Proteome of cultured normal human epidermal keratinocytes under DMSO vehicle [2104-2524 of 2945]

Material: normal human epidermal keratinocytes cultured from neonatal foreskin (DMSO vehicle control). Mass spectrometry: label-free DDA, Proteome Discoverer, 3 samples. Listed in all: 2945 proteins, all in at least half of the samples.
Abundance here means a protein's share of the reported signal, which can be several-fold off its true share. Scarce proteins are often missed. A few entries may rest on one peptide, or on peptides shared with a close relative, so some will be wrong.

WDR33: 4.9 ppm; HRAS: 4.9 ppm; MPC2: 4.9 ppm; RAB11FIP5: 4.9 ppm; WDR18: 4.9 ppm; CSNK2A2: 4.9 ppm; TMEM126A: 4.9 ppm; SYMPK: 4.9 ppm; COX20: 4.9 ppm; EXOSC2: 4.8 ppm; WLS: 4.8 ppm; TMEM63A: 4.8 ppm; LLPH: 4.8 ppm; LAMA5: 4.8 ppm; BUB1B: 4.8 ppm; NAMPT: 4.8 ppm; PRDX6: 4.7 ppm; SIL1: 4.7 ppm; LITAF: 4.7 ppm; ABCB10: 4.7 ppm; ATP2B1: 4.7 ppm; SMARCE1: 4.7 ppm; STX5: 4.7 ppm; CENPQ: 4.7 ppm; EIF3M: 4.7 ppm; POLM: 4.7 ppm; PTDSS1: 4.7 ppm; LARP4B: 4.7 ppm.
NUDT14: 4.7 ppm; VIRMA: 4.6 ppm; AP3D1: 4.6 ppm; EPG5: 4.6 ppm; CTSA: 4.6 ppm; MRPS24: 4.6 ppm; RP2: 4.6 ppm; VTI1B: 4.6 ppm; BUD31: 4.6 ppm; NLN: 4.6 ppm; UTP18: 4.6 ppm; CLEC4F: 4.6 ppm; DIS3L2: 4.6 ppm; PPM1N: 4.6 ppm; UTP3: 4.5 ppm; DNAJB12: 4.5 ppm; MINPP1: 4.5 ppm; VKORC1L1: 4.5 ppm; EMC4: 4.5 ppm; LCP1: 4.5 ppm; MRPL37: 4.4 ppm; MAP7D1: 4.4 ppm; RHOD: 4.4 ppm; ABCC1: 4.4 ppm; ATAD1: 4.4 ppm; YARS1: 4.4 ppm; CSH2: 4.4 ppm; WDR46: 4.4 ppm.
CALCOCO2: 4.3 ppm; MRPL43: 4.3 ppm; EIF3G: 4.3 ppm; TRIP12: 4.3 ppm; NUP98: 4.3 ppm; ETFDH: 4.3 ppm; SCAF4: 4.3 ppm; KPNA1: 4.3 ppm; POTEF: 4.3 ppm; PSME2: 4.2 ppm; SARS: 4.2 ppm; CDV3: 4.2 ppm; BCL2A1: 4.2 ppm; EIF5: 4.2 ppm; MICU2: 4.2 ppm; NUCB1: 4.2 ppm; RRAGA: 4.2 ppm; MCM3: 4.2 ppm; RDX: 4.2 ppm; MRPL38: 4.2 ppm; AHSA1: 4.2 ppm; CLN5: 4.1 ppm; AP1M1: 4.1 ppm; FUBP3: 4.1 ppm; STRN3: 4.1 ppm; ERGIC3: 4.1 ppm; DAG1: 4.1 ppm; NDUFC2: 4.1 ppm.
PRORP: 4.1 ppm; DIAPH1: 4.1 ppm; SNX18: 4.1 ppm; PLOD2: 4.1 ppm; RRP15: 4.1 ppm; YTHDC1: 4.1 ppm; PPT1: 4.1 ppm; TMED4: 4 ppm; UQCR11: 4 ppm; NFS1: 4 ppm; ACADSB: 4 ppm; MGAT2: 4 ppm; CNN2: 4 ppm; ALDH9A1: 4 ppm; MAN2B2: 4 ppm; GUK1: 4 ppm; BDH1: 4 ppm; ADAMTS6: 4 ppm; THOC5: 3.9 ppm; POMT1: 3.9 ppm; SRP72: 3.9 ppm; UTP14A: 3.9 ppm; TFAP2A: 3.9 ppm; EXOSC4: 3.9 ppm; EMC6: 3.9 ppm; GTF2H4: 3.8 ppm; CNTN1: 3.8 ppm; ACACB: 3.8 ppm.
COL18A1: 3.8 ppm; UBE2N: 3.8 ppm; DRC7: 3.8 ppm; NSA2: 3.8 ppm; HMGN1: 3.8 ppm; PEAK3: 3.8 ppm; POLR1C: 3.8 ppm; LMF1: 3.7 ppm; CCDC6: 3.7 ppm; LSM6: 3.7 ppm; EPB41L2: 3.7 ppm; HSPA4L: 3.7 ppm; CDC42BPB: 3.7 ppm; VARS1: 3.7 ppm; AP1S1: 3.7 ppm; NPLOC4: 3.7 ppm; TIMMDC1: 3.7 ppm; FECH: 3.7 ppm; DCTN1: 3.7 ppm; LYZ: 3.7 ppm; GPR107: 3.7 ppm; SLC25A17: 3.7 ppm; ERGIC2: 3.7 ppm; EDEM3: 3.7 ppm; MROH9: 3.7 ppm; SSH2: 3.7 ppm; MRPL55: 3.6 ppm; H0Y858 (Toll-like receptor 9): 3.6 ppm.
RAB11A: 3.6 ppm; BUB1: 3.6 ppm; PAF1: 3.6 ppm; TPM3: 3.6 ppm; ARHGEF2: 3.6 ppm; SLC7A11: 3.6 ppm; PEX5L: 3.6 ppm; ABHD16A: 3.6 ppm; ALG3: 3.6 ppm; TMEM184B: 3.6 ppm; CSNK1G3: 3.5 ppm; EIF5B: 3.5 ppm; NDUFS4: 3.5 ppm; HOXB1: 3.5 ppm; RAB12: 3.5 ppm; STAT3: 3.5 ppm; KIF23: 3.5 ppm; OXSR1: 3.5 ppm; TNFRSF12A: 3.5 ppm; APOL5: 3.5 ppm; PAXBP1: 3.5 ppm; MRPL16: 3.5 ppm; TXNL1: 3.5 ppm; RFTN1: 3.4 ppm; EIF3H: 3.4 ppm; FIS1: 3.4 ppm; SIN3A: 3.4 ppm; LSG1: 3.4 ppm.
KDELR2: 3.4 ppm; GLYR1: 3.4 ppm; SLC39A1: 3.4 ppm; NUP188: 3.4 ppm; HK2: 3.4 ppm; F8W031 (DUF3456 domain-containing protein): 3.4 ppm; NACC2: 3.3 ppm; PPP1CC: 3.3 ppm; BNIP1: 3.3 ppm; SURF1: 3.3 ppm; ZNF518B: 3.3 ppm; NUP35: 3.3 ppm; NOC4L: 3.2 ppm; HIGD2A: 3.2 ppm; GSTM2: 3.2 ppm; HCCS: 3.2 ppm; CWC15: 3.2 ppm; SLC43A3: 3.2 ppm; TOR1AIP2: 3.2 ppm; IMPDH1: 3.2 ppm; GM2A: 3.2 ppm; CBR1: 3.2 ppm; AGAP2: 3.2 ppm; WDR81: 3.2 ppm; PSME1: 3.2 ppm; MRPL15: 3.2 ppm; ARHGAP32: 3.2 ppm; MARCHF5: 3.2 ppm.
TNFRSF1A: 3.2 ppm; TINF2: 3.2 ppm; LRFN2: 3.2 ppm; ATP6V0A2: 3.1 ppm; MPHOSPH10: 3.1 ppm; INTS2: 3.1 ppm; C11orf98: 3.1 ppm; PAFAH1B2: 3.1 ppm; KCTD12: 3.1 ppm; CLDN12: 3.1 ppm; SDHC: 3.1 ppm; RPLP1: 3.1 ppm; MMGT1: 3.1 ppm; BCS1L: 3.1 ppm; CLN3: 3.1 ppm; CLPP: 3.1 ppm; IMP4: 3 ppm; PXN: 3 ppm; WBP11: 3 ppm; COG3: 3 ppm; MPC1: 3 ppm; RTKN: 3 ppm; MRPL34: 3 ppm; MIA2: 3 ppm; ZDHHC13: 3 ppm; CSNK2B: 3 ppm; ISG15: 3 ppm; SFT2D2: 3 ppm.
RAP2C: 3 ppm; ATRN: 3 ppm; MRPS26: 3 ppm; CLCA2: 3 ppm; RO60: 3 ppm; GGH: 3 ppm; ODR4: 3 ppm; ADH5: 3 ppm; EXOSC8: 3 ppm; CHMP5: 3 ppm; ASNA1: 3 ppm; MAVS: 3 ppm; RINT1: 2.9 ppm; CPSF2: 2.9 ppm; AIMP2: 2.9 ppm; DCUN1D1: 2.9 ppm; RFT1: 2.9 ppm; RBM10: 2.9 ppm; RBM19: 2.8 ppm; IER3IP1: 2.8 ppm; UTP4: 2.8 ppm; B4DLN1 (cDNA FLJ60124, highly similar to Mitochondrial dicarboxylate carrier): 2.8 ppm; TRIM33: 2.8 ppm; CERS5: 2.8 ppm; TMSB10: 2.8 ppm; PLEK2: 2.8 ppm; DSE: 2.8 ppm; EPHB4: 2.8 ppm.
TMF1: 2.8 ppm; SIGMAR1: 2.8 ppm; SLC12A2: 2.8 ppm; SGPP1: 2.8 ppm; HEXIM1: 2.8 ppm; GABARAP: 2.7 ppm; MREG: 2.7 ppm; SPNS1: 2.7 ppm; FNBP1: 2.7 ppm; NOP9: 2.7 ppm; CORO2B: 2.7 ppm; MRPL18: 2.7 ppm; ALG2: 2.7 ppm; FLG2: 2.7 ppm; RARS2: 2.7 ppm; BPHL: 2.7 ppm; MGRN1: 2.7 ppm; PIAS4: 2.7 ppm; BRME1: 2.6 ppm; ATP5MPL: 2.6 ppm; PPFIBP1: 2.6 ppm; NDUFB3: 2.6 ppm; RPS21: 2.6 ppm; UBC: 2.6 ppm; PURA: 2.6 ppm; MPV17: 2.6 ppm; SCPEP1: 2.6 ppm; EMILIN1: 2.6 ppm.
DHRS7B: 2.6 ppm; SH3BP4: 2.5 ppm; TSPAN13: 2.5 ppm; PARP1: 2.5 ppm; S100A14: 2.5 ppm; ISCU: 2.5 ppm; PLBD2: 2.5 ppm; P3H1: 2.5 ppm; PPIH: 2.5 ppm; SAR1B: 2.5 ppm; CPT1A: 2.5 ppm; GPC1: 2.5 ppm; MRPS18B: 2.5 ppm; INTS3: 2.5 ppm; PES1: 2.5 ppm; MRPL46: 2.5 ppm; ROMO1: 2.5 ppm; ZNF326: 2.5 ppm; KHDRBS2: 2.5 ppm; LYPLA1: 2.4 ppm; TBL1XR1: 2.4 ppm; HTRA1: 2.4 ppm; NCAPD2: 2.4 ppm; RABAC1: 2.4 ppm; FLII: 2.4 ppm; LINC02693: 2.4 ppm; KCNK6: 2.4 ppm; STMN1: 2.4 ppm.
MRPL14: 2.4 ppm; GSR: 2.4 ppm; TM7SF3: 2.4 ppm; MANBAL: 2.4 ppm; PEBP1: 2.4 ppm; NDUFS6: 2.4 ppm; COPS3: 2.3 ppm; MADCAM1: 2.3 ppm; OR4K5: 2.3 ppm; AGR3: 2.3 ppm; KIF15: 2.3 ppm; LUC7L2: 2.3 ppm; ACOT8: 2.3 ppm; TMEM192: 2.3 ppm; NXF1: 2.3 ppm; PGAM4: 2.3 ppm; PPP1R7: 2.3 ppm; PDE12: 2.3 ppm; NDUFA7: 2.3 ppm; AGPAT1: 2.3 ppm; HCFC1: 2.3 ppm; CCN1: 2.3 ppm; MAGED2: 2.2 ppm; IRF6: 2.2 ppm; CC2D1A: 2.2 ppm; REEP3: 2.2 ppm; CST3: 2.2 ppm; PRKCI: 2.2 ppm.
PYGM: 2.2 ppm; SCRIB: 2.2 ppm; TOM1L1: 2.2 ppm; RBM34: 2.2 ppm; MRPS14: 2.2 ppm; CBX1: 2.2 ppm; MED14: 2.2 ppm; MT-CO3: 2.2 ppm; MYO18A: 2.2 ppm; RHOT2: 2.2 ppm; MCTS1: 2.2 ppm; KRR1: 2.2 ppm; CHST9: 2.2 ppm; PTPRD: 2.2 ppm; FBF1: 2.2 ppm; TMEM259: 2.2 ppm; PPP1R12A: 2.2 ppm; TCF20: 2.2 ppm; EIF3I: 2.2 ppm; SCYL2: 2.2 ppm; JAG1: 2.2 ppm; WIPF3: 2.1 ppm; ANKRD18A: 2.1 ppm; DDX47: 2.1 ppm; DDX42: 2.1 ppm; SYNJ2BP: 2.1 ppm; MTHFD1: 2.1 ppm; MAPK1: 2.1 ppm.
SHOC2: 2.1 ppm; DPP7: 2.1 ppm; FNDC11: 2.1 ppm; ALAS1: 2.1 ppm; FKBP5: 2 ppm; CEMIP2: 2 ppm; REXO2: 2 ppm; RPL39: 2 ppm; CHMP4B: 2 ppm; STX16: 2 ppm; MAL2: 2 ppm; PATJ: 2 ppm; SLC29A1: 2 ppm; PEX14: 2 ppm; LSM8: 2 ppm; DPYSL3: 2 ppm; CDC73: 2 ppm; MRPL17: 2 ppm; PCID2: 2 ppm; EIF5A2: 2 ppm; SLC46A3: 2 ppm; PRKAR2A: 1.9 ppm; GRAMD2B: 1.9 ppm; INTS9: 1.9 ppm; PLEKHB2: 1.9 ppm; CNDP2: 1.9 ppm; FAHD2A: 1.9 ppm; SRGAP1: 1.9 ppm.
PLD2: 1.9 ppm; PACSIN3: 1.9 ppm; JUNB: 1.9 ppm; MRPS6: 1.9 ppm; TMEM11: 1.9 ppm; AK4: 1.9 ppm; KCNT2: 1.9 ppm; CAMK2A: 1.9 ppm; MORC2: 1.9 ppm; F5H5P2 (2-oxoisovalerate dehydrogenase subunit alpha): 1.9 ppm; HLA-F: 1.8 ppm; MAPRE1: 1.8 ppm; NOTCH1: 1.8 ppm; MBD1: 1.8 ppm; AKAP8: 1.8 ppm; FUNDC1: 1.8 ppm; MFF: 1.8 ppm; MRPL58: 1.8 ppm; GOLGA5: 1.8 ppm; RPL37: 1.8 ppm; SPART: 1.8 ppm; CORO2A: 1.8 ppm; CLIC4: 1.8 ppm; UBR5: 1.8 ppm; TIMM13: 1.8 ppm; SRSF6: 1.8 ppm; ANXA7: 1.8 ppm; UCHL5: 1.8 ppm.
CALD1: 1.8 ppm.